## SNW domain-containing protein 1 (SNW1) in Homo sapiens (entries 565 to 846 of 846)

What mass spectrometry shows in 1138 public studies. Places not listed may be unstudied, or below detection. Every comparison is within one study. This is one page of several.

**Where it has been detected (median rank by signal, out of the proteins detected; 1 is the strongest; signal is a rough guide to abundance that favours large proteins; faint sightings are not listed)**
* kidney tubulointerstitium	no. 2600 of 6800 (1 study)
* HEK293A cells	no. 2100 of 4400 (1 study)
* pleura	no. 2400 of 5500 (1 study)
* MRC-5 cells	no. 2200 of 4700 (2 studies, 1000 to 3400)
* AML blasts	no. 2400 of 5800 (2 studies, 970 to 3900)
* bronchial epithelial cells	no. 2200 of 4600 (2 studies, 1700 to 2700)
* iPSC-derived myoblasts	no. 2500 of 5700 (1 study)
* RERF-LC-KJ cells	no. 1900 of 3300 (1 study)
* iPSC-derived macrophages	no. 2400 of 5300 (3 studies, 2100 to 2400)
* adrenal medulla	no. 1600 of 2400 (1 study)
* microglia	no. 2800 of 7200 (1 study)
* colon	no. 2200 of 4400 (5 studies, 1900 to 2900)
* coronary artery smooth muscle cells	no. 2000 of 3700 (2 studies, 1900 to 2200)
* skin organoid epidermis	no. 2800 of 7100 (1 study)
* H1944 cells	no. 1700 of 2700 (1 study)
* HGEK-16 gingival keratinocytes (Homo sapiens with Aggregatibacter aphrophilus)	no. 1900 of 3300 (1 study)
* epidermal keratinocytes	no. 2000 of 3400 (2 studies, 1900 to 2000)
* thyroid gland	no. 2200 of 4100 (2 studies, 1700 to 2600)
* organotypic epidermis	no. 2800 of 6700 (1 study)
* bone marrow mesenchymal stromal cells	no. 2600 of 5800 (1 study)
* patient-derived tumoroids	no. 2700 of 6600 (1 study)
* adrenal gland	no. 2800 of 6900 (2 studies, 2000 to 3600)
* ileum	no. 2000 of 3500 (1 study)
* liver spheroids	no. 2600 of 5900 (1 study)
* HFF-1 cells (Homo sapiens with Monkeypox virus)	no. 1900 of 3000 (1 study)
* ovarian carcinoma	no. 2300 of 4400 (1 study)
* limbal epithelial stem cells	no. 2200 of 4100 (1 study)
* dentate gyrus	no. 2400 of 4900 (1 study)
* synovial fibroblasts	no. 2700 of 6000 (1 study)
* low-density neutrophils	no. 2000 of 3200 (1 study)
* colorectal tumor	no. 2700 of 6100 (3 studies, 2300 to 2800)
* CD8+ T cell clones	no. 1800 of 2800 (1 study)
* hepatic stellate cells	no. 2800 of 6400 (1 study)
* IMR-90 cells	no. 3000 of 7500 (1 study)
* HGEK-16 gingival keratinocytes (Homo sapiens with Aggregatibacter actinomycetemcomitans)	no. 2000 of 3300 (1 study)
* C3A cells	no. 2100 of 3400 (1 study)
* KGN cells	no. 2300 of 4100 (3 studies, 1700 to 2900)
* hepatocytes	no. 2600 of 5200 (2 studies, 2100 to 3000)
* iPSC-derived retinal pigment epithelium	no. 3100 of 7600 (1 study)
* lung tumor	no. 2500 of 4700 (5 studies, 1800 to 3700)
* bile duct	no. 2400 of 4600 (1 study)
* intestinal epithelial cell monolayers	no. 2700 of 5500 (1 study)
* NCI-H292 cells	no. 2800 of 6000 (1 study)
* LX-2 cells	no. 3100 of 7300 (2 studies, 2700 to 3500)
* ABC-1 cells	no. 2100 of 3300 (1 study)
* bone marrow mesenchymal progenitor cells	no. 2100 of 3500 (1 study)
* JSQ-3 cells	no. 2100 of 3300 (1 study)
* blood neutrophils	no. 2400 of 4300 (4 studies, 590 to 3000)
* anterior lens capsule	no. 2700 of 5500 (1 study)
* pancreatic tumor epithelium	no. 2100 of 3200 (1 study)
* epidermis of skin equivalent	no. 2200 of 3700 (1 study)
* kidney	no. 2500 of 4500 (3 studies, 2000 to 3600)
* colon mucosa	no. 2300 of 3700 (2 studies, 2200 to 2400)
* intestinal organoid monolayers (Homo sapiens with microbial community)	no. 3000 of 6300 (1 study)
* gingival fibroblasts (Homo sapiens with Human alphaherpesvirus 1)	no. 2700 of 5200 (1 study)
* cardiac organoids	no. 2700 of 5200 (2 studies, 1900 to 3500)
* HMEC-1 cells	no. 2200 of 3300 (1 study)
* SCC61 cells	no. 2200 of 3300 (1 study)
* bronchial epithelial cells (Homo sapiens with Severe acute respiratory syndrome coronavirus 2)	no. 2800 of 5400 (1 study)
* breast	no. 3100 of 6600 (2 studies, 1400 to 4800)
* low-grade serous ovarian cancer cells	no. 2200 of 3400 (1 study)
* skeletal muscle myotubes	no. 2200 of 3300 (1 study)
* transplanted colon organoids	no. 2700 of 4700 (1 study)
* SQ20B cells	no. 2200 of 3200 (1 study)
* urinary bladder	no. 2700 of 4600 (1 study)
* heart left ventricle	no. 3200 of 6800 (2 studies, 2700 to 3700)
* nasal mucosa	no. 2500 of 4000 (1 study)
* myoblasts	no. 2300 of 3400 (1 study)
* myoblasts (Homo sapiens with Zika virus)	no. 2300 of 3300 (1 study)
* lung microvascular endothelial cells	no. 2700 of 4600 (1 study)
* skin-derived mast cells	no. 2600 of 4100 (1 study)
* neutrophils	no. 2600 of 4100 (2 studies, 2000 to 3100)
* bronchial epithelial cells (Homo sapiens with Severe acute respiratory syndrome-related coronavirus)	no. 3000 of 5400 (1 study)
* MDA-MB-415 cells	no. 2600 of 4000 (1 study)
* MRC-5 cells (Homo sapiens with Simian adenovirus Y25 with Severe acute respiratory syndrome coronavirus 2)	no. 3100 of 5900 (1 study)
* brain	no. 3300 of 6300 (1 study)
* intracellular in epithelial cells (Pseudomonas aeruginosa with Homo sapiens)	no. 2700 of 4200 (1 study)
* stem cell-derived cardiomyocyte aggregates	no. 2600 of 4000 (1 study)
* left ventricle	no. 3400 of 6700 (2 studies, 2900 to 4000)
* liver metastasis	no. 3600 of 7000 (1 study)
* induced hepatocytes	no. 3300 of 5900 (1 study)
* thoracic aorta	no. 3600 of 6800 (1 study)
* nasal epithelium ALI culture	no. 2800 of 4300 (1 study)
* subcutaneous adipose tissue	no. 3000 of 4800 (2 studies, 2500 to 3500)
* dental pulp stem cells	no. 2900 of 4400 (1 study)
* jejunal enterocytes	no. 3400 of 6200 (1 study)
* skull bone marrow	no. 2900 of 4300 (1 study)
* temporal cortex	no. 3200 of 5300 (1 study)
* nasal epithelium ALI culture (Homo sapiens with Severe acute respiratory syndrome coronavirus 2)	no. 2900 of 4300 (1 study)
* vertebra	no. 3400 of 5700 (1 study)
* pancreatic stroma	no. 3300 of 5300 (1 study)
* soleus muscle	no. 3400 of 5800 (1 study)
* jejunal enteroids	no. 3700 of 6700 (1 study)
* pelvis bone marrow	no. 3500 of 5500 (1 study)
* bronchoalveolar lavage fluid	no. 3200 of 4600 (1 study)
* myotubes	no. 3300 of 4800 (1 study)
* jejunal mucosa	no. 3900 of 6400 (1 study)
* skull	no. 3500 of 5100 (1 study)
* synovial membrane	no. 4200 of 7000 (1 study)
* differentiated neural progenitor cells	no. 3900 of 5900 (1 study)
* prefrontal cortex	no. 4800 of 8500 (1 study)
* 2-cell embryo	no. 4200 of 6100 (1 study)
* colon goblet cells	no. 4400 of 6800 (1 study)

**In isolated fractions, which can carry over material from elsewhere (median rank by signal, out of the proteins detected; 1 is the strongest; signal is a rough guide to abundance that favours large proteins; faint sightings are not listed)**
* Huh7 cells, nucleus	no. 230 of 4200 (1 study)
* NCI-H358 tumoroids, extracellular matrix extract	no. 180 of 2500 (1 study)
* U2OS cells, chromatin	no. 220 of 3600 (2 studies, 100 to 340)
* T128 cells, cell surface	no. 220 of 2800 (1 study)
* HEK293 cells, chromatin	no. 300 of 4500 (1 study)
* RPE1 cells, chromatin	no. 310 of 4600 (1 study)
* naive pluripotent stem cells, chromatin	no. 370 of 5600 (1 study)
* HEK293F cells, nucleus	no. 360 of 5100 (1 study)
* U2OS cells, nucleus	no. 340 of 3100 (1 study)
* fibroblasts, nucleus	no. 510 of 6600 (1 study)
* fibroblasts, nucleus (Homo sapiens with Murine respirovirus)	no. 510 of 6600 (1 study)
* MDA-MB-231 cells, nucleus	no. 460 of 4600 (1 study)
* KBM-7 cells, chromatin	no. 420 of 3200 (1 study)
* foreskin fibroblasts, nucleus	no. 500 of 4500 (1 study)
* coronary artery endothelial cells, nucleus	no. 260 of 1200 (1 study)
* HEK293 cells, nucleoplasm	no. 460 of 3700 (2 studies, 370 to 550)
* SU-DHL-5 cells, chromatin	no. 480 of 3400 (1 study)
* HEK293 cells, Sarkosyl-soluble fraction	no. 520 of 3300 (1 study)
* HAP1 cells, nucleus	no. 470 of 2400 (1 study)
* K562 cells, NP-40-soluble fraction	no. 710 of 5400 (1 study)
* HL-60 cells, nucleus	no. 350 of 1300 (1 study)
* lung cancer cell lines, culture medium	no. 680 of 4100 (1 study)
* pancreatic cancer cell lines, culture medium	no. 690 of 4100 (1 study)
* colorectal cancer cell lines, culture medium	no. 690 of 4100 (1 study)
* iPSC-derived cardiac fibroblast matrix, decellularized extracellular matrix	no. 840 of 5700 (1 study)
* kidney organoids, extracellular matrix	no. 720 of 3500 (1 study)
* HEK293T cells, microsomes	no. 990 of 6400 (1 study)
* NCI-H358 cells in decellularized lung scaffold, extracellular matrix extract (Homo sapiens with Rattus norvegicus)	no. 680 of 3000 (1 study)
* HEK293 cells, polysome fractions 11-20	no. 610 of 2300 (1 study)
* cancer-associated fibroblasts, culture medium	no. 830 of 4100 (1 study)
* HEK293T cells, extracellular vesicles	no. 880 of 4200 (1 study)
* HCT116 cells, nucleus	no. 780 of 3100 (4 studies, 290 to 1300)
* engineered vascular tissue, ECM-enriched extract (guanidine)	no. 1400 of 7800 (1 study)
* BLaER1 cells, chromatin	no. 1100 of 4800 (1 study)
* rhabdomyosarcoma cells, membranes	no. 1100 of 4500 (1 study)
* HEK293 cells, soluble fraction	no. 1100 of 4300 (1 study)
* kidney organoids, cellular fraction	no. 1200 of 4100 (1 study)
* glioblastoma cells, mitochondria-associated membranes	no. 1700 of 7500 (1 study)
* HBEC34-KT cells, culture medium	no. 1400 of 5000 (1 study)

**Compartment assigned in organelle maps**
* nucleus	U2OS cells, NCI-H1568 cells, NCI-H1975 cells, NCI-H2009 cells, NCI-H727 cells, Flp-In 293 cells, liver, HEK293 cells, SGBS preadipocytes, THP-1 cells, iNeurons, CFBE41o- cells

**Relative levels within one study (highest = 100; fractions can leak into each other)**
* KG-1a cells 100, UT-7 cells 96, RS4;11 cells 96, OCI-AML2 cells 93, down to HL-60 cells 37
* embryonic stem cells 100, 2102Ep cells 77
* induced pluripotent stem cells 100, iPSC-derived endothelial cells 39, HUVEC 27
* MIA PaCa-2 cells 100, Panc 10.05 cells 68, HPAC cells 64, AsPC-1 cells 62, down to SW1990 cells 56
* fractions of neural stem cells: nucleus 100, whole 27, cytosol 23
* fractions of HEK293T cells: microsomes 100, whole 63, REEP5-positive ER membrane vesicles 58
* fractions of HEK293T cells: microsomes 100, SEC61b-positive ER membrane vesicles 64, whole 46

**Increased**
* SARS-CoV-2 infection vs mock, in primary human brain astrocytes cultured from healthy cortical tissue: 1.3x (n=3)
* HIV-1 and SARS-CoV-2 co-infection vs mock, in primary human brain astrocytes cultured from healthy cortical tissue: 1.7x (n=3)
* primary colorectal carcinoma vs normal adjacent mucosa, in colon tissue of patients with metastatic colorectal cancer: 1.8x (n=4)
* narciclasine (24 h) vs DMSO, in human HMC3 microglial cells: 1.5x (n=3)
* iPSC 201B7 vs parental dermal fibroblasts, in human induced pluripotent stem cells 201B7 vs human dermal fibroblasts HDF1388 in culture: 2.1x (n=3)
* day 7 of differentiation vs day 0 iPSCs, in human Ff-I01 iPSCs differentiated into hepatocyte-like cells in 2D culture: 1.7x (n=3)
* hepatocellular carcinoma tumor vs adjacent non-tumor tissue, in liver tissue from patients with hepatocellular carcinoma: 2.5x (n=124)
* lymphocyte-rich hepatocellular carcinoma vs adjacent normal tissue, in formalin-fixed paraffin-embedded liver tissue from patients with hepatocellular carcinoma: 2.9x (n=13)
* acinar cell carcinoma vs normal, in formalin-fixed paraffin-embedded pancreas tissue from people: 2.9x (n=9)
* pancreatoblastoma vs normal, in formalin-fixed paraffin-embedded pancreas tissue from people: 3.7x (n=9)
* pancreatic ductal adenocarcinoma vs normal, in formalin-fixed paraffin-embedded pancreas tissue from people: 2.1x (n=9)
* 10 µM TBBPA vs DMSO (4 days), in in vitro differentiated human SGBS adipocytes: 1.5x (n=4)
* 10 µM TCBPS vs DMSO (4 days), in in vitro differentiated human SGBS adipocytes: 1.5x (n=4)
* oxaliplatin vs untreated, both with scramble siRNA, in human SW620 colorectal cancer cells: 2.3x (n=3)
* oxaliplatin vs untreated, both with OGT knockdown, in human SW620 colorectal cancer cells: 2x (n=3)

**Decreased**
* PeS-9 (4 µM, 48 h) vs DMSO vehicle, in human 22Rv1 prostate cancer cells: 1.7x (n=3)
* 6-thioguanine vs untreated, in parental cells, in human A375 melanoma cells: 2.1x (n=3, technical repeats)
* actinomycin D + nutlin-3a vs untreated, in human A549 lung carcinoma cells (lysate): 2.3x (n=3)
* 4 Gy ionizing radiation vs unirradiated, both control siRNA, in human A549 lung carcinoma cells: 1.6x (n=3)
* osteogenic induction for 14 days vs growth medium (day 0), mock control cells, in human ASC/TERT1 adipose-derived mesenchymal stem cells carrying an empty vector: 1.5x (n=3)
* prototypic OROV BeAn infection vs mock, in brain organoids derived from human induced pluripotent stem cells: 4.5x (n=3)
* novel reassortant OROV infection vs mock, in brain organoids derived from human induced pluripotent stem cells: 4.4x (n=3)
* day 70 vs day 0 of differentiation, in human cerebral organoids derived from stem cells: 1.3x (n=4)
* day 120 vs day 0 of differentiation, in human cerebral organoids derived from stem cells: 1.6x (n=4)
* neurons vs neural progenitor cells, in cortical neurons differentiated from human induced pluripotent stem cells vs neural progenitor cells differentiated from human induced pluripotent stem cells: 1.7x (n=6)
* cortical organoids (IDMA medium) vs undifferentiated iPSCs, in 10-week cortical organoids differentiated from human induced pluripotent stem cells vs human induced pluripotent stem cells (UCLiOO017-A-1 line): 3.1x (n=3)
* cortical organoids (BrainPhys medium) vs undifferentiated iPSCs, in 10-week cortical organoids differentiated from human induced pluripotent stem cells vs human induced pluripotent stem cells (UCLiOO017-A-1 line): 11x (n=3)
* 60 days of differentiation vs undifferentiated stem cells, in human neocortex-derived neuroepithelial stem cell cultures: 1.6x (n=3)
* 120 days of differentiation vs undifferentiated stem cells, in human neocortex-derived neuroepithelial stem cell cultures: 1.5x (n=2)
* YRDC knockdown vs control knockdown, both in high threonine medium, in human GSC456 glioblastoma stem cells: 1.4x (n=4)
* gefitinib-resistant HCC827/GR vs parental HCC827, in human HCC827 lung adenocarcinoma cells: 1.6x (n=3)
* 14 days on 3D PDMS scaffolds vs day 0, in CD34-positive hematopoietic stem cells from mobilized peripheral blood of healthy donors, expanded in vitro: 1.5x (n=4)
* day 12 of hepatogenic differentiation vs day 0 undifferentiated, in human induced pluripotent stem cells undergoing hepatogenic differentiation: 1.9x (n=4)
* day 12 of HC3X differentiation vs day 0 undifferentiated, in human induced pluripotent stem cells undergoing hepatogenic differentiation: 2.2x (n=4)
* day 20 of HC3X differentiation vs day 0 undifferentiated, in human induced pluripotent stem cells undergoing hepatogenic differentiation: 2.4x (n=4)
* ionizing radiation-induced senescence vs proliferating cells, in human hTERT RPE-1 retinal pigment epithelial cells: 2.8x (n=4)
* day 7 vs day 0 of differentiation, in human imBMEP-A immortalized bone marrow erythroid progenitor cells: 1.9x (n=8)
* Inflachromene (5 days) vs untreated, in proliferative early-passage human IMR90 lung fibroblasts: 1.6x (n=3)
* Ngn2-induced neurons (18 days) vs hiPSCs, in human hiPSC-derived Ngn2-induced neurons vs human hiPSCs: 3.1x (n=2)
* day 1 vs day 0 of neuronal differentiation, in H9 human embryonic stem cells differentiating into induced neurons by NGN2 induction: 1.5x (n=2)
* day 2 vs day 0 of neuronal differentiation, in H9 human embryonic stem cells differentiating into induced neurons by NGN2 induction: 1.4x (n=2)
* day 8 vs day 0 of neuronal differentiation, in H9 human embryonic stem cells differentiating into induced neurons by NGN2 induction: 1.5x (n=2)
* day 10 vs day 0 of neuronal differentiation, in H9 human embryonic stem cells differentiating into induced neurons by NGN2 induction: 1.4x (n=2)
* 9 days of differentiation vs undifferentiated iPSCs, in human iPSC-derived NGN2-induced glial-free excitatory neurons (igNeurons) differentiated from iPSCs: 3.3x (n=3)
* day 7 of neuronal induction vs undifferentiated iPSCs, in human iPSC-derived cells carrying doxycycline-inducible NGN2, cultured feeder-free: 2.4x (n=3)
* day 14 of neuronal induction vs undifferentiated iPSCs, in human iPSC-derived cells carrying doxycycline-inducible NGN2, cultured feeder-free: 3x (n=3)
* day 60 vs day 5 of maturation, wild type, in human iPSC-derived cardiomyocytes: 4.7x (n=3)
* day 60 vs day 5 of maturation, cTnC D65A mutant, in human iPSC-derived cardiomyocytes: 4.2x (n=3)
* iPSC-derived endothelial cells (day 21) vs undifferentiated iPSCs, in human iPSC-derived endothelial cells vs human induced pluripotent stem cells: 2.4x (n=3)
* day 17 of differentiation vs day 0, in human induced pluripotent stem cells differentiated into keratinocytes in culture: 1.8x (n=5)
* day 10 of neuronal differentiation vs undifferentiated iPSCs, in human KOLF2.1J iPSCs differentiated into neurons in culture: 1.7x (n=5)
* day 14 of neuronal differentiation vs undifferentiated iPSCs, in human KOLF2.1J iPSCs differentiated into neurons in culture: 1.9x (n=5)
* day 21 of neuronal differentiation vs undifferentiated iPSCs, in human KOLF2.1J iPSCs differentiated into neurons in culture: 2.2x (n=5)
* day 28 of neuronal differentiation vs undifferentiated iPSCs, in human KOLF2.1J iPSCs differentiated into neurons in culture: 2.3x (n=5)
* H1N1 (MOI 5, 48 h) vs mock infection, in human iPSC-derived (KOLF2.1J) neurons differentiated for 21 days: 1.5x (n=3)
* H1N1 (MOI 5, 5 days) vs mock infection, in human iPSC-derived (KOLF2.1J) neurons differentiated for 21 days: 2.1x (n=3)
* HSV-1 (MOI 0.1, 5 days) vs mock infection, in human iPSC-derived (KOLF2.1J) neurons differentiated for 21 days: 3.9x (n=3)
* HSV-1 (MOI 1, 5 days) vs mock infection, in human iPSC-derived (KOLF2.1J) neurons differentiated for 21 days: 3.8x (n=3)
* ATP6V1E1 knockdown vs non-targeting control, in lysosomes isolated by Lyso-IP from human K562 CRISPRi cells (total lysosomal extract): 2.3x (n=3)
* hepatocellular carcinoma vs intrahepatic cholangiocarcinoma on normal liver, in fresh-frozen tumour tissue from patients with liver or bile duct cancers: 3.2x (n=6)
* day 15 of differentiation vs day 0, wild type, in human LUHMES cells differentiated towards neurons in culture: 1.7x (n=3)
* M2 macrophages vs monocytes, in monocyte-derived myeloid cells from healthy human blood donors vs monocytes from healthy human blood donors: 1.9x (n=3)
* palbociclib (7 days) vs DMSO, in serum-containing medium, in human MDA-MB-231 breast cancer cells: 2.2x (n=2)
* palbociclib (7 days) vs DMSO, serum-free medium for the last 24 h, in human MDA-MB-231 breast cancer cells: 1.9x (n=3)
* actinomycin D (18 h) vs untreated, in human MDA-MB-231 breast cancer cells: 1.7x (n=5)
* day 10 vs day 1 of differentiation, with IGF1, in primary human myotubes differentiated in culture from skeletal muscle myoblasts in serum-free medium: 1.7x (n=4)
* day 59 duct-like organoids vs day 13 pancreatic progenitors, in pancreatic cells differentiated in vitro from human embryonic stem cell line HUES8: 1.3x (n=3)
* PC3 prostate cancer cells vs benign RWPE-1 cells, both in MEM, in human PC3 prostate cancer cells vs human RWPE-1 benign prostate epithelial cells: 1.6x (n=3)
* day 8 vs day 0 of neuronal induction, 2D culture, in human ReNcell neural stem cells differentiated into neurons: 1.7x (n=2)
* day 18 vs day 0 of neuronal induction, 2D culture, in human ReNcell neural stem cells differentiated into neurons: 2.6x (n=2)
* day 3 vs day 0 of neuronal induction, 3D culture, in human ReNcell neural stem cells differentiated into neurons: 1.7x (n=2)
* day 8 vs day 0 of neuronal induction, 3D culture, in human ReNcell neural stem cells differentiated into neurons: 1.7x (n=2)
* day 18 vs day 0 of neuronal induction, 3D culture, in human ReNcell neural stem cells differentiated into neurons: 2.7x (n=2)
* palbociclib 6 days vs 2 days, in human RPE1 cells arrested in G1 with palbociclib: 1.3x (n=3)
* palbociclib alone (enlarged) vs palbociclib plus Torin1 for 6 days, in human RPE1 cells arrested in G1 with palbociclib: 1.3x (n=3)
* periprosthetic joint infection vs non-infectious arthroplasty failure, in sonicate fluid from arthroplasty components removed at revision surgery from people: 1.7x (n=24)
* day 60 vs day 40, in intact dorsal forebrain-enriched telencephalic organoids grown from human H9 embryonic stem cells: 1.3x (n=3)
* DON plus prostratin vs untreated, in human U1 promonocytic cells latently infected with HIV-1: 1.3x (n=3)
* IDN-6556 added to TNF plus Smac mimetic (7 h), in culture supernatant of human U937 cells: 2.5x (n=4)
* DON vs untreated, in human U937 promonocytic cells: 1.3x (n=3)
* DON plus prostratin vs untreated, in human U937 promonocytic cells: 1.4x (n=3)
* aging vs control, in human WI-38 fibroblast cells: 2.3x

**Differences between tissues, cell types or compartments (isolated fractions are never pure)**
* embryonal carcinoma cells vs foreskin fibroblasts, in Homo sapiens: quantified only in EC cells (n=3)
* nucleus vs cytosol, resting cells, in Homo sapiens CD4+ T cells: 6.8x higher (n=3)
* isolated cerebral vessels vs bulk cortical tissue, in cortical brain tissue of healthy adult humans: 2.1x higher (n=4)
* nucleus vs cytoplasm in mock-infected cells, in Homo sapiens cultured cells: 36x higher (n=4)
* embryonic stem cells vs foreskin fibroblasts, in Homo sapiens: quantified only in hESCs (n=3)
* fibroblasts vs iPSCs, in Homo sapiens: 1.4x lower (n=3)
* foreskin fibroblasts vs H9 embryonic stem cells, in Homo sapiens: 1.4x lower (n=3)
* foreskin fibroblasts vs HS980 embryonic stem cells, in Homo sapiens: 1.4x lower (n=3)
* nuclear vs cytoplasmic fraction, mock-infected, in Homo sapiens foreskin fibroblasts: 20x higher (n=3)
* nuclear fraction vs cytoplasmic fraction, in Homo sapiens HEK293F cells: 28x higher (n=4)
* microsomes vs cell lysate, in human HEK293T cells expressing cleavable epitope-tagged REEP5: 1.5x higher (n=3)
* microsomes vs cell lysate, in human HEK293T cells expressing cleavable epitope-tagged SEC61b: 2x higher (n=3)
* Huh-7 Lunet hepatoma cells vs HEK293 cells, in Homo sapiens: 2x lower (n=4)
* HUVECs vs iPSCs, in Homo sapiens: 3.2x lower (n=3)
* neurites vs somata, wild-type ZNF804A, in Homo sapiens iPSC-derived cortical neurons: 2.5x lower (n=5)
* CD44-negative GLAST-negative oligodendrocyte-like cells vs CD44-positive GLAST-positive astrocyte-like cells, in sorted cells of the IDH1-mutant astrocytoma-derived line LGG275 after growth factor withdrawal: 1.5x higher (n=3)
* liver sinusoidal endothelial cells vs hepatocytes, in Homo sapiens: 2.6x higher (n=3)
* nucleus vs whole cell input, in human neural stem cells: 3.7x higher (n=4)
* nucleus vs cytosol, in human neural stem cells: 4.3x higher (n=4)

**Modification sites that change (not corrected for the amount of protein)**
* K531 acetylation (Q13573): HDAC3 knockout with catalytically inactive HDAC3 vs wild type, in human HAP1 cells: 1.4x higher (n=3)
* S14 phosphorylation (Q13573): activation for 6 h vs unstimulated, in human Jurkat T cells: 2.9x higher (n=3)
* S14 phosphorylation (Q13573): activation for 18 h vs unstimulated, in human Jurkat T cells: 4.6x higher (n=3)
* S14 phosphorylation (Q13573): cisplatin for 24 h vs untreated, V5-CT45 cells, in human OVCAR5 ovarian cancer cells: 1.8x lower (n=4)
* S14 phosphorylation (Q13573): TNF (3 h) vs DMSO vehicle, in human U937 cells (control clones): 3.4x higher (n=7)
* S190 phosphorylation (Q13573): 30 min anti-IgM stimulation vs unstimulated, both with DMSO solvent, in human BL-2 Burkitt lymphoma cells: 1.4x lower (n=2)
* S224 phosphorylation (Q13573): MRTX1257 (24 h) vs DMSO, in human NCI-H358 lung cancer cells: 1.8x lower (n=4)
* S224 phosphorylation (Q13573): activation for 15 min vs unstimulated, in human Jurkat T cells: 3.8x higher (n=3)
* S224 phosphorylation (Q13573): activation for 6 h vs unstimulated, in human Jurkat T cells: 6.1x higher (n=3)
* S224 phosphorylation (Q13573): activation for 18 h vs unstimulated, in human Jurkat T cells: 3.5x higher (n=3)
* S224 phosphorylation (Q13573): cisplatin for 24 h vs untreated, V5 control cells, in human OVCAR5 ovarian cancer cells: 1.8x higher (n=4)
* S224 and/or S232 phosphorylation (Q13573): prostaglandin E2 vs untreated, in human primary CD8+ T cells: 4.1x higher (n=5)
* S232 phosphorylation (Q13573): activation for 15 min vs unstimulated, in human Jurkat T cells: 4.2x higher (n=3)
* S232 phosphorylation (Q13573): activation for 6 h vs unstimulated, in human Jurkat T cells: 6.5x higher (n=3)
* S232 phosphorylation (Q13573): activation for 18 h vs unstimulated, in human Jurkat T cells: 3.5x higher (n=3)
* S232 phosphorylation (Q13573): cisplatin for 24 h vs untreated, V5 control cells, in human OVCAR5 ovarian cancer cells: 1.7x higher (n=4)
* S232 phosphorylation (Q13573): 2 µM rosiglitazone vs solvent control, in differentiated human SGBS adipocytes at day 12: 1.5x lower (n=4)
* S232 phosphorylation (Q13573): LB-100 (4 µM, 12 h) vs untreated, in human SW-480 colorectal adenocarcinoma cells: 1.5x lower (n=4)
* S234 phosphorylation (Q13573): DYRK1B-SFB overexpression (doxycycline, 36 h) vs DYRK1B control line, in human RPE1 epithelial cells: 1.8x lower (n=2)
* S33 phosphorylation (Q13573): Salmonella infection (30 min) vs uninfected, in human HCT116 cells: 2.5x higher (n=3)
* S33 phosphorylation (Q13573): Salmonella infection for 2 h vs 30 min, in human HCT116 cells: 1.8x lower (n=3)
* S33 phosphorylation (Q13573): USP7 inhibitor (2 h) vs untreated, in human retinal pigment epithelial cells: 2.2x higher (n=3)
* S33 phosphorylation (Q13573): USP7 inhibitor (4 h) vs untreated, in human retinal pigment epithelial cells: 2.6x higher (n=2)
* S33 phosphorylation (Q13573): okadaic acid vs untreated, in human retinal pigment epithelial cells: 3.2x higher (n=3)
* S402 phosphorylation (Q13573): cisplatin for 24 h vs untreated, V5-CT45 cells, in human OVCAR5 ovarian cancer cells: quantified only in CT45 cisplatin 24h (n=4)
* S402 phosphorylation (Q13573): okadaic acid vs untreated, in human retinal pigment epithelial cells: 1.5x higher (n=3)
* S446 phosphorylation (Q13573): vvDD-IL2 vaccinia virus infection vs mock, in human PANC-1 pancreatic carcinoma cells: 2.2x lower (n=4)
* S518 phosphorylation (Q13573): vvDD-IL2 vaccinia virus infection vs mock, in human PANC-1 pancreatic carcinoma cells: 1.9x lower (n=4)
* S518 phosphorylation (Q13573): USP7 inhibitor (2 h) vs untreated, in human retinal pigment epithelial cells: 1.5x higher (n=3)
* S518 phosphorylation (Q13573): okadaic acid vs untreated, in human retinal pigment epithelial cells: 5.2x higher (n=3)
* T261 phosphorylation (Q13573): Prostetin (250 nM, 1 h) vs DMSO, both stimulated with bFGF, in human D425 medulloblastoma cells: 1.4x lower (n=3)